== ppsR Putative phosphoenolpyruvate synthase regulatory protein, Acinetobacter baumannii [A0A059ZHV7] ==

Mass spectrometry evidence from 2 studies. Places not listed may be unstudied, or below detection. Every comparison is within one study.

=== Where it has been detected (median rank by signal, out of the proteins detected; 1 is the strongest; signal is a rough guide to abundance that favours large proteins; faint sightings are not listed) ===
  cultured cells | rank 840 of 1600 (2 studies, 600 to 1100)

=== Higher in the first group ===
  surA skp degP triple knockout vs wild type [whole-cell lysates of Acinetobacter baumannii AB5075 grown in LB]: 1.5x (n=3)

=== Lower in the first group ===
  surA skp degP triple knockout vs wild type [membrane fractions of Acinetobacter baumannii AB5075 grown in LB]: quantified only in wild type (n=3)